# PF3D7_1407100, rRNA 2'-O-methyltransferase fibrillarin, Plasmodium falciparum [Q8IM23]

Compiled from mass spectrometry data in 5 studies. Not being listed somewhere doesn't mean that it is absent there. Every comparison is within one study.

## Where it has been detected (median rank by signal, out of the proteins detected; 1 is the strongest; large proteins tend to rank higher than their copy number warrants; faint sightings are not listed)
• gametocytes [rank 120 of 4300 (1 study)]
• cultured cells (Plasmodium falciparum with Homo sapiens) [rank 210 of 2500 (1 study)]
• cultured cells [rank 260 of 3800 (2 studies, 110 to 410)]
• asexual blood stage (Plasmodium falciparum with Homo sapiens) [rank 380 of 5900 (1 study)]
• stage V gametocytes [rank 540 of 2300 (1 study)]